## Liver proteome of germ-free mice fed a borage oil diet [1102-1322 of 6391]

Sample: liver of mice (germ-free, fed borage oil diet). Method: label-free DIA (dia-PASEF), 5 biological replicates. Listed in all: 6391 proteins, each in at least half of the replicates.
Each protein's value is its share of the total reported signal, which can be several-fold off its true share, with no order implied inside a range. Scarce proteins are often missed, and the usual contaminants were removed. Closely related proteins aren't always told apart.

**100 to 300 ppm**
Acetyl-CoA carboxylase 1 (Acaca); Acyl-coenzyme A thioesterase 2, mitochondrial (Acot2); Aldo-keto reductase family 1 member C18 (Akr1c18); Acidic leucine-rich nuclear phosphoprotein 32 family member A (Anp32a); Annexin A7 (Anxa7); MICOS complex subunit Mic27 (Apool); BolA-like protein 1 (Bola1); Complement C4-B (C4b); Calumenin (Calu); F-actin-capping protein subunit alpha-1 (Capza1); Cysteine and histidine-rich domain-containing protein 1 (Chordc1); Clustered mitochondria protein homolog (Cluh); CCHC-type zinc finger nucleic acid binding protein (Cnbp); Collagen alpha-1(I) chain (Col1a1); Ceruloplasmin (Cp); Carboxypeptidase Q (Cpq); Adapter molecule crk (Crk); Lambda-crystallin homolog (Cryl1); Cytochrome P450 4V2 (Cyp4v2); Dolichyl-diphosphooligosaccharide--protein glycosyltransferase 48 kDa subunit (Ddost); Dehydrogenase/reductase SDR family member 11 (Dhrs11).
DnaJ homolog subfamily A member 3, mitochondrial (Dnaja3); Ethylmalonyl-CoA decarboxylase (Echdc1); Eukaryotic translation initiation factor 2 subunit 3, Y-linked (Eif2s3y); Eukaryotic initiation factor 4A-I (Eif4a1); Eukaryotic translation initiation factor 4E (Eif4e); Fatty acid-binding protein, intestinal (Fabp2); Phenylalanine--tRNA ligase alpha subunit (Farsa); Farnesyl pyrophosphate synthase (Fdps); Galactose-1-phosphate uridylyltransferase (Galt); FAD-linked sulfhydryl oxidase ALR (Gfer); Gephyrin (Gphn); Histone H2A type 2-C (H2ac20/Hist2h2aa1); Basement membrane-specific heparan sulfate proteoglycan core protein (Hspg2); Heat shock protein 105 kDa (Hsph1); Immunoglobulin heavy constant mu (Ighm); Alpha-ketoglutarate dehydrogenase component 4 (Kgd4); Protein lin-7 homolog A (Lin7a); Lysosomal alpha-mannosidase (Man2b1); Large ribosomal subunit protein uL1m (Mrpl1); Large ribosomal subunit protein bL21m (Mrpl21); Major urinary protein 1 (Mup1).
Cysteine desulfurase (Nfs1); Perilipin-3 (Plin3); Mitochondrial-processing peptidase subunit beta (Pmpcb); 26S proteasome non-ATPase regulatory subunit 6 (Psmd6); 26S proteasome non-ATPase regulatory subunit 8 (Psmd8); 26S proteasome non-ATPase regulatory subunit 9 (Psmd9); UPF0598 protein C8orf82 homolog (Q8VE95); Ras-related protein Rab-11B (Rab11b); Large ribosomal subunit protein eL34 (Rpl34); Large ribosomal subunit protein eL43 (Rpl37a); Large ribosomal subunit protein uL2 (Rpl8); Dolichyl-diphosphooligosaccharide--protein glycosyltransferase subunit 1 (Rpn1); Protein S100-A1 (S100a1); Protein S100-A13 (S100a13); Protein S100-A9 (S100a9); Vesicle-trafficking protein SEC22b (Sec22b); Protein adenylyltransferase SelO, mitochondrial (Selenoo); Sideroflexin-1 (Sfxn1); Solute carrier family 22 member 18 (Slc67a1); Small nuclear ribonucleoprotein Sm D2 (Snrpd2); Signal recognition particle receptor subunit alpha (Srpra).
Serine racemase (Srr); TBC1 domain family member 8B (Tbc1d8b); Mitochondrial import inner membrane translocase subunit Tim10 (Timm10); Transmembrane emp24 domain-containing protein 2 (Tmed2); Target of Myb1 membrane trafficking protein (Tom1); Tripeptidyl-peptidase 2 (Tpp2); Tetratricopeptide repeat protein 39C (Ttc39c); Ubiquitin-conjugating enzyme E2 variant 1 (Ube2v1); Ubiquitin carboxyl-terminal hydrolase isozyme L5 (Uchl5); Ubiquitin carboxyl-terminal hydrolase 15 (Usp15).

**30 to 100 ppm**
Complex I assembly factor ACAD9, mitochondrial (Acad9); Apoptotic chromatin condensation inducer in the nucleus (Acin1); Acetyl-coenzyme A thioesterase (Acot12); Acyl-coenzyme A thioesterase 8 (Acot8); Malonate--CoA ligase ACSF3, mitochondrial (Acsf3); Acyl-CoA synthetase short-chain family member 3, mitochondrial (Acss3); Adenylosuccinate synthetase isozyme 2 (Adss2); Aminoacyl tRNA synthase complex-interacting multifunctional protein 1 (Aimp1); THO complex subunit 4 (Alyref); Acidic leucine-rich nuclear phosphoprotein 32 family member B (Anp32b); Annexin A11 (Anxa11); Annexin A3 (Anxa3); Aldehyde oxidase 1 (Aox1); AP-1 complex subunit beta-1 (Ap1b1); Apolipoprotein A-IV (Apoa4); Apolipoprotein B-100 (Apob); ADP-ribosylation factor 5 (Arf5); Actin-related protein 2/3 complex subunit 5-like protein (Arpc5l); 60 kDa lysophospholipase (Aspg); V-type proton ATPase catalytic subunit A (Atp6v1a); V-type proton ATPase subunit G 1 (Atp6v1g1); Biliverdin reductase A (Blvra); Transcription factor BTF3 (Btf3); Carbonic anhydrase 14 (Ca14); Caprin-1 (Caprin1); Coiled-coil domain-containing protein 22 (Ccdc22); Cingulin (Cgn); Creatine kinase B-type (Ckb).
Chloride intracellular channel protein 4 (Clic4); Cytidine monophosphate-N-acetylneuraminic acid hydroxylase (Cmah); Collagen alpha-1(XIV) chain (Col14a1); Coatomer subunit alpha (Copa); Coronin-7 (Coro7); Copine-1 (Cpne1); Copine-3 (Cpne3); Histone lysine acetyltransferase CREBBP (Crebbp); Quinone oxidoreductase-like protein 2 (Cryzl2); Tyrosine-protein kinase CSK (Csk); Cystatin-B (Cstb); Catenin alpha-1 (Ctnna1); Lysosomal protective protein (Ctsa); Cathepsin F (Ctsf); Copper homeostasis protein cutC homolog (Cutc); Cytochrome P450 2C37 (Cyp2c37); Cytochrome P450 3A11 (Cyp3a11); Drebrin-like protein (Dbnl); DDB1- and CUL4-associated factor 11 (Dcaf11); Deoxyribose-phosphate aldolase (Dera); ATP-dependent RNA helicase DHX15 (Dhx15); Dipeptidyl peptidase 2 (Dpp7); Dual specificity protein phosphatase 3 (Dusp3); 116 kDa U5 small nuclear ribonucleoprotein component (Eftud2); EH domain-containing protein 3 (Ehd3); Eukaryotic translation initiation factor 3 subunit E (Eif3e); Eukaryotic translation initiation factor 4 gamma 1 (Eif4g1); Elongin-B (Elob).
Elongin-C (Eloc); Endoplasmic reticulum aminopeptidase 1 (Erap1); Ethanolamine-phosphate phospho-lyase (Etnppl); RNA-binding protein EWS (Ewsr1); Fatty acid-binding protein, adipocyte (Fabp4); Oxaloacetate tautomerase FAHD1, mitochondrial (Fahd1); Peptidyl-prolyl cis-trans isomerase FKBP3 (Fkbp3); Frataxin, mitochondrial (Fxn); FYVE and coiled-coil domain-containing protein 1 (Fyco1); Ras GTPase-activating protein-binding protein 2 (G3bp2); Glutamine amidotransferase-like class 1 domain-containing protein 1 (Gatd1); Stalled ribosome sensor GCN1 (Gcn1); Guanine deaminase (Gda); Glutaredoxin-1 (Glrx); Phospholipid hydroperoxide glutathione peroxidase GPX4 (Gpx4); Glutathione S-transferase A4 (Gsta4); Heterogeneous nuclear ribonucleoprotein U-like protein 2 (Hnrnpul2); Haptoglobin (Hp); Insulin-degrading enzyme (Ide); Indoleamine 2,3-dioxygenase 2 (Ido2); Scaffold protein ILK (Ilk); Inositol monophosphatase 1 (Impa1); Isochorismatase domain-containing protein 1 (Isoc1); Ragulator complex protein LAMTOR3 (Lamtor3); Galectin-3-binding protein (Lgals3bp); Lamin-B2 (Lmnb2); MICOS complex subunit MIC13 (Micos13); Molybdenum cofactor sulfurase (Mocos).
Large ribosomal subunit protein bL19m (Mrpl19); Large ribosomal subunit protein mL53 (Mrpl53); Small ribosomal subunit protein mS27 (Mrps27); Small ribosomal subunit protein uS9m (Mrps9); Methionine-R-sulfoxide reductase B1 (Msrb1); ATP synthase F(0) complex subunit 8 (Mtatp8); Mitochondrial carrier homolog 2 (Mtch2); Major urinary protein 17 (Mup17); NADH dehydrogenase [ubiquinone] 1 beta subcomplex subunit 3 (Ndufb3); NADH dehydrogenase [ubiquinone] 1 beta subcomplex subunit 5, mitochondrial (Ndufb5); NADH dehydrogenase [ubiquinone] flavoprotein 3, mitochondrial (Ndufv3); NFU1 iron-sulfur cluster scaffold homolog, mitochondrial (Nfu1); Nicotinamide/nicotinic acid mononucleotide adenylyltransferase 3 (Nmnat3); Glycylpeptide N-tetradecanoyltransferase 1 (Nmt1); Nicotinamide N-methyltransferase (Nnmt); Non-POU domain-containing octamer-binding protein (Nono); NPC intracellular cholesterol transporter 2 (Npc2); Nuclear protein localization protein 4 homolog (Nploc4); 5'(3')-deoxyribonucleotidase, cytosolic type (Nt5c); Cleavage and polyadenylation specificity factor subunit 5 (Nudt21); Ubiquitin thioesterase OTUB1 (Otub1); Protein kinase C and casein kinase substrate in neurons protein 2 (Pacsin2); Phosphatidylcholine transfer protein (Pctp); Peflin (Pef1); Peroxisomal biogenesis factor 19 (Pex19); 14 kDa phosphohistidine phosphatase (Phpt1); Serum paraoxonase/lactonase 3 (Pon3); Peptidyl-prolyl cis-trans isomerase F, mitochondrial (Ppif).
Protein phosphatase 1 regulatory subunit 7 (Ppp1r7); Prolyl endopeptidase (Prep); cAMP-dependent protein kinase type I-alpha regulatory subunit (Prkar1a); Proteasome subunit beta type-7 (Psmb7); UV excision repair protein RAD23 homolog A (Rad23a); Serine hydrolase RBBP9 (Rbbp9); RNA-binding motif protein, X chromosome (Rbmx); Sec1 family domain-containing protein 1 (Scfd1); Retinoid-inducible serine carboxypeptidase (Scpep1); Succinate dehydrogenase assembly factor 2, mitochondrial (Sdhaf2); Protein transport protein Sec23B (Sec23b); Selenide, water dikinase 1 (Sephs1); Septin-9 (Septin9); Small glutamine-rich tetratricopeptide repeat-containing protein alpha (Sgta); Mitochondrial 2-oxoglutarate/malate carrier protein (Slc25a11); Mitochondrial ornithine transporter 1 (Slc25a15); Mitochondrial carnitine/acylcarnitine carrier protein (Slc25a20); Solute carrier organic anion transporter family member 1B2 (Slco1b2); U1 small nuclear ribonucleoprotein 70 kDa (Snrnp70); Sorting nexin-5 (Snx5); Signal peptidase complex subunit 2 (Spcs2); Small ubiquitin-related modifier 2 (Sumo2); Tryptophan 2,3-dioxygenase (Tdo2); Threonine synthase-like 2 (Thnsl2); Mitochondrial import inner membrane translocase subunit Tim8 B (Timm8b); Tight junction protein 1 (Tjp1); Transmembrane protein 205 (Tmem205); Mitochondrial import receptor subunit TOM22 homolog (Tomm22).
Tumor protein D54 (Tpd52l2); Thioredoxin domain-containing protein 12 (Txndc12); UDP-N-acetylhexosamine pyrophosphorylase (Uap1); UBX domain-containing protein 4 (Ubxn4); Ubiquitin recognition factor in ER-associated degradation protein 1 (Ufd1); Uridine 5'-monophosphate synthase (Umps); Regulator of nonsense transcripts 1 (Upf1); Vacuolar protein sorting-associated protein 29 (Vps29).